PF3D7_1250600, Translation initiation factor eIF2B subunit beta, Plasmodium falciparum

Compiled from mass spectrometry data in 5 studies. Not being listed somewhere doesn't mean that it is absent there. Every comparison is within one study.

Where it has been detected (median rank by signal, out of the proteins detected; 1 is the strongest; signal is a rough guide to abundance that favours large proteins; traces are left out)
- cultured cells | #2200 of 3800 (2 studies, 2100 to 2300)
- gametocytes | #2800 of 4300 (1 study)
- asexual blood stage (Plasmodium falciparum with Homo sapiens) | #3300 of 5900 (1 study)

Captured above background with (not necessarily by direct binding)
- streptavidin pull-downs from Plasmodium falciparum PfPhIL1-BirA-GFP blood-stage parasites vs streptavidin pull-downs from Plasmodium falciparum 3D7 blood-stage parasites; PhIL1-BirA-GFP with biotin vs wild-type 3D7 with biotin: 2.9-fold (n=2)
- streptavidin pull-downs from schizont-stage Plasmodium falciparum NF54 parasites cultured in human erythrocytes; PfSAMS-GFP-BirA pull-down vs wild-type NF54 control pull-down: quantified only in PfSAMS BioID (n=3)